Proteins from Arabidopsis thaliana root extract captured by InsP7-analog beads and released with InsP6, compared with control beads

Inositol pyrophosphates such as InsP7 are signalling molecules that link phosphate status and energy to plant responses, including phosphate starvation signalling and hormone perception. Root extracts from 3-week-old Arabidopsis seedlings were incubated with beads carrying a non-hydrolysable InsP7 analog (5PCP-InsP5) or with control beads. Bound proteins were then released by competition with a large excess of InsP6, so the list compares proteins that specifically associate with the analog against background binding.

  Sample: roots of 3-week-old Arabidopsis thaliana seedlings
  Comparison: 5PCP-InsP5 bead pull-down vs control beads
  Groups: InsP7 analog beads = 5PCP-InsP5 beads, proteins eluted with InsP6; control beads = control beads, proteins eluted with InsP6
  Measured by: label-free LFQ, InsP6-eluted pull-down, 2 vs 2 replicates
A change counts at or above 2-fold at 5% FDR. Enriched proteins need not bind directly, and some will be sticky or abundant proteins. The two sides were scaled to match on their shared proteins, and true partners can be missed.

Of 164 proteins compared, 30 were enriched.

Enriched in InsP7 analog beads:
Annexin D4 (ANN4): 56x, 2/2 agree; MLP-like protein 34 (MLP34): 31x, 2/2 agree; Acetyl-CoA acetyltransferase 2 (ACCT2): 5.5x, 2/2 agree; Eukaryotic translation initiation factor 5A-2 (ELF5A-2): 5.1x, 2/2 agree; Large ribosomal subunit protein eL22z (RPL22B): 4.2x, 2/2 agree; Gibberellin-regulated protein 1 (GASA1): 3.4x, 2/2 agree; Coatomer subunit alpha-2 (At2g21390): 2.1x, 2/2 agree.

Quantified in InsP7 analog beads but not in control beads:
Annexin D2 (ANN2): 2/2 replicates; GRR1-like protein 1 (GRH1): 2/2 replicates; DNAJ heat shock N-terminal domain-containing protein (AT4G39150): 2/2 replicates; Purple acid phosphatase 8 (PAP8): 2/2 replicates; Protein of unknown function (DUF3550/UPF0682) (At3g03570): 2/2 replicates; histidine acid phosphatase family protein (At1g09870): 2/2 replicates; Peptidyl-prolyl cis-trans isomerase Pin1 (PIN1): 2/2 replicates; Peroxisomal fatty acid beta-oxidation multifunctional protein MFP2 (MFP2): 2/2 replicates; Annexin D7 (ANNAT7): 2/2 replicates; Peptidyl-prolyl cis-trans isomerase FKBP15-1 (FKBP15-1): 2/2 replicates; Probable WRKY transcription factor 4 (WRKY4): 2/2 replicates; Dehydrin Xero 2 (XERO2): 2/2 replicates; HXXXD-type acyl-transferase family protein (At1g78990): 2/2 replicates; unknown protein (AT3G62010): 2/2 replicates; Peptidyl-prolyl cis-trans isomerase FKBP15-2 (FKBP15-2): 2/2 replicates; Inositol polyphosphate multikinase alpha (IPK2a): 2/2 replicates; Aspartic proteinase A1 (APA1): 2/2 replicates; Long chain acyl-CoA synthetase 6, peroxisomal (LACS6): 2/2 replicates; Proteasome subunit alpha type-2-A (PAB1/PAB2): 2/2 replicates.
FUNCTIONS IN: molecular_function unknown (At5g65950): 2/2 replicates; Peroxisomal fatty acid beta-oxidation multifunctional protein AIM1 (AIM1): 2/2 replicates; Plant protein of unknown function (DUF828) with plant pleckstrin homology-like region (AT4G14740): 2/2 replicates; Proteasome subunit alpha type-5-B (PAE2/PAE1): 2/2 replicates.

Several annexins (D4, D2 and D7) lead the enrichment, alongside acid phosphatases (purple acid phosphatase 8 and a histidine acid phosphatase family protein), fitting proteins that interact with highly phosphorylated ligands. The F-box protein GRR1-like protein 1 is related to the auxin receptor family, whose members use inositol phosphates as structural cofactors. Proteins that stay on the beads after InsP6 competition are not captured in this fraction.